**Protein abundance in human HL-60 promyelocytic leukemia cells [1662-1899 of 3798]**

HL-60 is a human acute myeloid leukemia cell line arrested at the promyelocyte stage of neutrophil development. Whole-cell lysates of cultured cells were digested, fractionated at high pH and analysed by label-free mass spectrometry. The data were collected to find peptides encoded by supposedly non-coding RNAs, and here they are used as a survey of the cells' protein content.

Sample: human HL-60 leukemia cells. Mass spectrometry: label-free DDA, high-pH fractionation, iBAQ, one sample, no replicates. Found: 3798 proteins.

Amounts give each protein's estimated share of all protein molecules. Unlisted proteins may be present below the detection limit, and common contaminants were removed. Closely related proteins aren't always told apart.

| rank | symbol | protein | share (ppm) |
| --- | --- | --- | --- |
| 1662 | NPM3 | Nucleoplasmin-3 | 29 |
| 1663 | BCCIP | BRCA2 and CDKN1A-interacting protein | 29 |
| 1664 | GALNT2 | Polypeptide N-acetylgalactosaminyltransferase 2 | 29 |
| 1665 | WAS | Actin nucleation-promoting factor WAS | 29 |
| 1666 | IRGQ | Immunity-related GTPase family Q protein | 29 |
| 1667 | MRE11 | Double-strand break repair protein MRE11 | 29 |
| 1668 | NUSAP1 | Nucleolar and spindle-associated protein 1 | 29 |
| 1669 | RGS10 | Regulator of G-protein signaling 10 | 29 |
| 1670 | FLII | Protein flightless-1 homolog | 29 |
| 1671 | PLAA | Phospholipase A-2-activating protein | 29 |
| 1672 | PDHB | Pyruvate dehydrogenase E1 component subunit beta, mitochondrial | 28 |
| 1673 | LPCAT2 | Lysophosphatidylcholine acyltransferase 2 | 28 |
| 1674 | DUSP12 | Dual specificity protein phosphatase 12 | 28 |
| 1675 | ECPAS | Proteasome adapter and scaffold protein ECM29 | 28 |
| 1676 | SARNP | SAP domain-containing ribonucleoprotein | 28 |
| 1677 | MORF4L1 | Mortality factor 4-like protein 1 | 28 |
| 1678 | PPME1 | Protein phosphatase methylesterase 1 | 28 |
| 1679 | DARS2 | Aspartate--tRNA ligase, mitochondrial | 28 |
| 1680 | PPP4R3A | Serine/threonine-protein phosphatase 4 regulatory subunit 3A | 28 |
| 1681 | ARMC6 | Armadillo repeat-containing protein 6 | 28 |
| 1682 | NUDT16 | U8 snoRNA-decapping enzyme | 28 |
| 1683 | STARD3 | StAR-related lipid transfer protein 3 | 28 |
| 1684 | PUS7 | Pseudouridylate synthase 7 homolog | 28 |
| 1685 | KIF22 | Kinesin-like protein KIF22 | 28 |
| 1686 | SF1 | Alternative protein SF1 | 28 |
| 1687 | CLPB | Mitochondrial disaggregase | 28 |
| 1688 | SMARCA4 | SWI/SNF-related matrix-associated actin-dependent regulator of chromatin subfamily A member 4 | 28 |
| 1689 | CNOT1 | CCR4-NOT transcription complex subunit 1 | 28 |
| 1690 | UBR4 | E3 ubiquitin-protein ligase UBR4 | 28 |
| 1691 | DHX16 | Pre-mRNA-splicing factor ATP-dependent RNA helicase DHX16 | 28 |
| 1692 | GABPA | GA-binding protein alpha chain | 28 |
| 1693 | GTF3C2 | General transcription factor 3C polypeptide 2 | 28 |
| 1694 | WDR46 | WD repeat-containing protein 46 | 28 |
| 1695 | FKBP5 | Peptidyl-prolyl cis-trans isomerase FKBP5 | 28 |
| 1696 | NFATC2IP | NFATC2-interacting protein | 27 |
| 1697 | SACM1L | Phosphatidylinositol-3-phosphatase SAC1 | 27 |
| 1698 | CKAP5 | Cytoskeleton-associated protein 5 | 27 |
| 1699 | TBRG4 | FAST kinase domain-containing protein 4 | 27 |
| 1700 | ELAC2 | Zinc phosphodiesterase ELAC protein 2 | 27 |
| 1701 | ICAM3 | Intercellular adhesion molecule 3 | 27 |
| 1702 | ALDH1B1 | Aldehyde dehydrogenase X, mitochondrial | 27 |
| 1703 | RUFY1 | RUN and FYVE domain-containing protein 1 | 27 |
| 1704 | PCBD1 | Pterin-4-alpha-carbinolamine dehydratase | 27 |
| 1705 | COIL | Coilin | 27 |
| 1706 | ZFC3H1 | Zinc finger C3H1 domain-containing protein | 27 |
| 1707 | GMPR2 | GMP reductase 2 | 27 |
| 1708 | THOC7 | THO complex subunit 7 | 27 |
| 1709 | DRG2 | Developmentally-regulated GTP-binding protein 2 | 27 |
| 1710 | CPSF1 | Cleavage and polyadenylation specificity factor subunit 1 | 27 |
| 1711 | PALS2 | Protein PALS2 | 27 |
| 1712 | NSA2 | Ribosome biogenesis protein NSA2 homolog | 27 |
| 1713 | NFKBIB | NF-kappa-B inhibitor beta | 27 |
| 1714 | TRMT1 | tRNA (guanine(26)-N(2))-dimethyltransferase | 27 |
| 1715 | GNPNAT1 | Glucosamine 6-phosphate N-acetyltransferase | 27 |
| 1716 | RAP1GDS1 | Rap1 GTPase-GDP dissociation stimulator 1 | 27 |
| 1717 | RANBP2 | E3 SUMO-protein ligase RanBP2 | 27 |
| 1718 | CALCOCO2 | Calcium-binding and coiled-coil domain-containing protein 2 | 27 |
| 1719 | NUP214 | Nuclear pore complex protein Nup214 | 27 |
| 1720 | RMC1 | Regulator of MON1-CCZ1 complex | 27 |
| 1721 | RASAL3 | RAS protein activator like-3 | 26 |
| 1722 | RCOR1 | REST corepressor 1 | 26 |
| 1723 | ARHGAP25 | Rho GTPase-activating protein 25 | 26 |
| 1724 | GSK3A | Glycogen synthase kinase-3 alpha | 26 |
| 1725 | MCCC2 | Methylcrotonoyl-CoA carboxylase beta chain, mitochondrial | 26 |
| 1726 | PLOD3 | Multifunctional procollagen lysine hydroxylase and glycosyltransferase LH3 | 26 |
| 1727 | MRM3 | rRNA methyltransferase 3, mitochondrial | 26 |
| 1728 | NUP153 | Nuclear pore complex protein Nup153 | 26 |
| 1729 | PDXDC1 | Pyridoxal-dependent decarboxylase domain-containing protein 1 | 26 |
| 1730 | PIR | Pirin | 26 |
| 1731 | DIS3L | DIS3-like exonuclease 1 | 26 |
| 1732 | MRPS17 | Small ribosomal subunit protein uS17m | 26 |
| 1733 | REXO4 | RNA exonuclease 4 | 26 |
| 1734 | YME1L1 | ATP-dependent zinc metalloprotease YME1L1 | 26 |
| 1735 | INTS11 | Integrator complex subunit 11 | 26 |
| 1736 | ARHGAP5 | Rho GTPase-activating protein 5 | 26 |
| 1737 | NUP98 | Nuclear pore complex protein Nup98-Nup96 | 26 |
| 1738 | HDDC3 | Guanosine-3',5'-bis(diphosphate) 3'-pyrophosphohydrolase MESH1 | 26 |
| 1739 | CHMP4A | Charged multivesicular body protein 4a | 26 |
| 1740 | RFC1 | Replication factor C subunit 1 | 26 |
| 1741 | CDC73 | Parafibromin | 26 |
| 1742 | AKAP17A | A-kinase anchor protein 17A | 26 |
| 1743 | PSMC3 | 26S proteasome regulatory subunit 6A | 26 |
| 1744 | CPPED1 | Serine/threonine-protein phosphatase CPPED1 | 26 |
| 1745 | PPP1R7 | Protein phosphatase 1 regulatory subunit 7 | 26 |
| 1746 | ADAM10 | Disintegrin and metalloproteinase domain-containing protein 10 | 26 |
| 1747 | PUM1 | Pumilio homolog 1 | 26 |
| 1748 | MED29 | Mediator of RNA polymerase II transcription subunit 29 | 26 |
| 1749 | UBE2Z | Ubiquitin-conjugating enzyme E2 Z | 26 |
| 1750 | IMPACT | Protein IMPACT | 26 |
| 1751 | PIGT | GPI-anchor transamidase component PIGT | 26 |
| 1752 | NOP53 | Ribosome biogenesis protein NOP53 | 26 |
| 1753 | CPSF2 | Cleavage and polyadenylation specificity factor subunit 2 | 25 |
| 1754 | GNL3L | Guanine nucleotide-binding protein-like 3-like protein | 25 |
| 1755 | TAF15 | TATA-binding protein-associated factor 2N | 25 |
| 1756 | CHMP1A | Charged multivesicular body protein 1A | 25 |
| 1757 | SMAP1 | Stromal membrane-associated protein 1 | 25 |
| 1758 | MMTAG2 | Multiple myeloma tumor-associated protein 2 | 25 |
| 1759 | PTP4A2/PTP4A1 | Protein tyrosine phosphatase type IVA 2 | 25 |
| 1760 | STAU1 | Double-stranded RNA-binding protein Staufen homolog 1 | 25 |
| 1761 | HP1BP3 | Heterochromatin protein 1-binding protein 3 | 25 |
| 1762 | BRMS1 | Breast cancer metastasis-suppressor 1 | 25 |
| 1763 | SEPHS2 | Selenide, water dikinase 2 | 25 |
| 1764 | PDHX | Pyruvate dehydrogenase protein X component, mitochondrial | 25 |
| 1765 | PBXIP1 | Pre-B-cell leukemia transcription factor-interacting protein 1 | 25 |
| 1766 | NUP133 | Nuclear pore complex protein Nup133 | 25 |
| 1767 | MRPS35 | Small ribosomal subunit protein mS35 | 25 |
| 1768 | UFL1 | E3 UFM1-protein ligase 1 | 25 |
| 1769 | KIF2A | Kinesin-like protein KIF2A | 25 |
| 1770 | CDK6 | Cyclin-dependent kinase 6 | 25 |
| 1771 | CYBB | NADPH oxidase 2 | 25 |
| 1772 | WDR75 | WD repeat-containing protein 75 | 25 |
| 1773 | TCERG1 | Transcription elongation regulator 1 | 25 |
| 1774 | EPS15 | Epidermal growth factor receptor substrate 15 | 25 |
| 1775 | CKB | Creatine kinase B-type | 25 |
| 1776 | ZFPM1 | Zinc finger protein ZFPM1 | 25 |
| 1777 | IDE | Insulin-degrading enzyme | 24 |
| 1778 | SCFD2 | Sec1 family domain-containing protein 2 | 24 |
| 1779 | UFD1 | Ubiquitin recognition factor in ER-associated degradation protein 1 | 24 |
| 1780 | DHRS4 | Dehydrogenase/reductase SDR family member 4 | 24 |
| 1781 | PTPN11 | Tyrosine-protein phosphatase non-receptor type 11 | 24 |
| 1782 | IVD | Isovaleryl-CoA dehydrogenase, mitochondrial | 24 |
| 1783 | MTHFD1L | Monofunctional C1-tetrahydrofolate synthase, mitochondrial | 24 |
| 1784 | MARS2 | Methionine--tRNA ligase, mitochondrial | 24 |
| 1785 | COPE | Coatomer subunit epsilon | 24 |
| 1786 | FBXO22 | F-box only protein 22 | 24 |
| 1787 | TUBGCP2 | Gamma-tubulin complex component 2 | 24 |
| 1788 | NECTIN1 | Nectin-1 | 24 |
| 1789 | RBM6 | RNA-binding protein 6 | 24 |
| 1790 | MITD1 | MIT domain-containing protein 1 | 24 |
| 1791 | ZMPSTE24 | CAAX prenyl protease 1 homolog | 24 |
| 1792 | GHDC | GH3 domain-containing protein | 24 |
| 1793 | LARP4B | La-related protein 4B | 24 |
| 1794 | NELFA | Negative elongation factor A | 24 |
| 1795 | EIF3E | Eukaryotic translation initiation factor 3 subunit E | 24 |
| 1796 | ZC3H4 | Zinc finger CCCH domain-containing protein 4 | 23 |
| 1797 | RAB9A/RAB9B | Ras-related protein Rab-9A | 23 |
| 1798 | RABL6 | Rab-like protein 6 | 23 |
| 1799 | PRPF4 | U4/U6 small nuclear ribonucleoprotein Prp4 | 23 |
| 1800 | MYO1F | Unconventional myosin-If | 23 |
| 1801 | TTC27 | Tetratricopeptide repeat protein 27 | 23 |
| 1802 | PIK3R1 | Phosphatidylinositol 3-kinase regulatory subunit alpha | 23 |
| 1803 | KCNAB2 | Voltage-gated potassium channel subunit beta-2 | 23 |
| 1804 | BMS1 | Ribosome biogenesis protein BMS1 homolog | 23 |
| 1805 | SMARCD2 | SWI/SNF-related matrix-associated actin-dependent regulator of chromatin subfamily D member 2 | 23 |
| 1806 | KTI12 | Protein KTI12 homolog | 23 |
| 1807 | PPWD1 | Peptidylprolyl isomerase domain and WD repeat-containing protein 1 | 23 |
| 1808 | PSMG1 | Proteasome assembly chaperone 1 | 23 |
| 1809 | ACSL1 | Long-chain-fatty-acid--CoA ligase 1 | 23 |
| 1810 | TOLLIP | Toll-interacting protein | 23 |
| 1811 | SHOC2 | Leucine-rich repeat protein SHOC-2 | 23 |
| 1812 | AAMP | Angio-associated migratory cell protein | 23 |
| 1813 | CXXC1 | CXXC-type zinc finger protein 1 | 23 |
| 1814 | NEU1 | Sialidase-1 | 23 |
| 1815 | PSMB4 | Proteasome subunit beta type-4 | 23 |
| 1816 | PLAUR | Urokinase plasminogen activator surface receptor | 23 |
| 1817 | AAMDC | Mth938 domain-containing protein | 23 |
| 1818 | MOGS | Mannosyl-oligosaccharide glucosidase | 23 |
| 1819 | CHEK1 | Serine/threonine-protein kinase Chk1 | 23 |
| 1820 | TPM4/TPM2 | Tropomyosin alpha-4 chain | 23 |
| 1821 | RUNX3 | Runt-related transcription factor 3 | 23 |
| 1822 | RDH13 | Retinol dehydrogenase 13 | 23 |
| 1823 | EWSR1 | RNA-binding protein EWS | 23 |
| 1824 | MND1 | Meiotic nuclear division protein 1 homolog | 23 |
| 1825 | TOP2A | DNA topoisomerase 2-alpha | 23 |
| 1826 | HSD17B7 | 3-keto-steroid reductase/17-beta-hydroxysteroid dehydrogenase 7 | 23 |
| 1827 | ABHD11 | sn-1-specific diacylglycerol lipase ABHD11 | 22 |
| 1828 | NOP2 | 28S rRNA (cytosine(4447)-C(5))-methyltransferase | 22 |
| 1829 | EXOC8 | Exocyst complex component 8 | 22 |
| 1830 | POLD1 | DNA polymerase delta catalytic subunit | 22 |
| 1831 | RBM7 | RNA-binding protein 7 | 22 |
| 1832 | TKFC | Triokinase/FMN cyclase | 22 |
| 1833 | PPP6R3 | Serine/threonine-protein phosphatase 6 regulatory subunit 3 | 22 |
| 1834 | TES | Testin | 22 |
| 1835 | PPP2R2A | Serine/threonine-protein phosphatase 2A 55 kDa regulatory subunit B alpha isoform | 22 |
| 1836 | PAAF1 | Proteasomal ATPase-associated factor 1 | 22 |
| 1837 | PPM1F | Protein phosphatase 1F | 22 |
| 1838 | NHLRC2 | NHL repeat-containing protein 2 | 22 |
| 1839 | DNAJC11 | DnaJ homolog subfamily C member 11 | 22 |
| 1840 | HEATR1 | HEAT repeat-containing protein 1 | 22 |
| 1841 | GGPS1 | Geranylgeranyl pyrophosphate synthase | 22 |
| 1842 | ATP2A3 | Sarcoplasmic/endoplasmic reticulum calcium ATPase 3 | 22 |
| 1843 | CREBBP | CREB-binding protein | 22 |
| 1844 | PRPF6 | Pre-mRNA-processing factor 6 | 22 |
| 1845 | YRDC | Threonylcarbamoyl-AMP synthase | 22 |
| 1846 | GTF2H3 | General transcription factor IIH subunit 3 | 22 |
| 1847 | BRD2 | Bromodomain-containing protein 2 | 22 |
| 1848 | PSMD10 | 26S proteasome non-ATPase regulatory subunit 10 | 22 |
| 1849 | TOP1MT | DNA topoisomerase I, mitochondrial | 22 |
| 1850 | MECR | Enoyl-[acyl-carrier-protein] reductase, mitochondrial | 22 |
| 1851 | SMC1A | Structural maintenance of chromosomes protein 1A | 22 |
| 1852 | NUCB2 | Nucleobindin-2 | 22 |
| 1853 | ADO | 2-aminoethanethiol dioxygenase | 22 |
| 1854 | FLAD1 | FAD synthase | 22 |
| 1855 | SPG21 | Maspardin | 22 |
| 1856 | ADD1 | Alpha-adducin | 22 |
| 1857 | RAB44 | Ras-related protein Rab-44 | 22 |
| 1858 | RAB4A | Ras-related protein Rab-4A | 22 |
| 1859 | NCAPD2 | Condensin complex subunit 1 | 21 |
| 1860 | PLBD2 | Putative phospholipase B-like 2 | 21 |
| 1861 | AP1G1 | AP-1 complex subunit gamma-1 | 21 |
| 1862 | SMAD3/SMAD2 | Mothers against decapentaplegic homolog 3 | 21 |
| 1863 | TRIM27 | Zinc finger protein RFP | 21 |
| 1864 | TMEM263 | Transmembrane protein 263 | 21 |
| 1865 | SEPTIN5 | Septin-5 | 21 |
| 1866 | CD101 | Immunoglobulin superfamily member 2 | 21 |
| 1867 | SEPTIN9 | Septin-9 | 21 |
| 1868 | RECQL | ATP-dependent DNA helicase Q1 | 21 |
| 1869 | SEPTIN11 | Septin-11 | 21 |
| 1870 | BAG6 | Large proline-rich protein BAG6 | 21 |
| 1871 | NCBP2AS2 | Protein NCBP2AS2 | 21 |
| 1872 | SQLE | Squalene monooxygenase | 21 |
| 1873 | PPP1R9B | Neurabin-2 | 21 |
| 1874 | NAA35 | N-alpha-acetyltransferase 35, NatC auxiliary subunit | 21 |
| 1875 | HAUS2 | HAUS augmin-like complex subunit 2 | 21 |
| 1876 | RPIA | Ribose-5-phosphate isomerase | 21 |
| 1877 | CDK7 | Cyclin-dependent kinase 7 | 21 |
| 1878 | CCDC12 | Coiled-coil domain-containing protein 12 | 21 |
| 1879 | PEX6 | Peroxisomal ATPase PEX6 | 21 |
| 1880 | NENF | Neudesin | 21 |
| 1881 | HLA-C | HLA class I histocompatibility antigen, C alpha chain | 21 |
| 1882 | UBE2G2 | Ubiquitin-conjugating enzyme E2 G2 | 21 |
| 1883 | TPD52L1 | Tumor protein D53 | 21 |
| 1884 | RIOX2 | Ribosomal oxygenase 2 | 21 |
| 1885 | ORC2 | Origin recognition complex subunit 2 | 21 |
| 1886 | KIF5B | Kinesin-1 heavy chain | 21 |
| 1887 | PAF1 | RNA polymerase II-associated factor 1 homolog | 21 |
| 1888 | WDR43 | WD repeat-containing protein 43 | 21 |
| 1889 | CPNE2 | Copine-2 | 21 |
| 1890 | MYBBP1A | Myb-binding protein 1A | 20 |
| 1891 | CDK4 | Cyclin-dependent kinase 4 | 20 |
| 1892 | GAPVD1 | GTPase-activating protein and VPS9 domain-containing protein 1 | 20 |
| 1893 | MAD1L1 | Mitotic spindle assembly checkpoint protein MAD1 | 20 |
| 1894 | METTL3 | N(6)-adenosine-methyltransferase catalytic subunit METTL3 | 20 |
| 1895 | TRMT2A | tRNA (uracil-5-)-methyltransferase homolog A | 20 |
| 1896 | PRUNE1 | Exopolyphosphatase PRUNE1 | 20 |
| 1897 | WDFY4 | WD repeat- and FYVE domain-containing protein 4 | 20 |
| 1898 | COQ9 | Ubiquinone biosynthesis protein COQ9, mitochondrial | 20 |
| 1899 | GLA | Alpha-galactosidase A | 20 |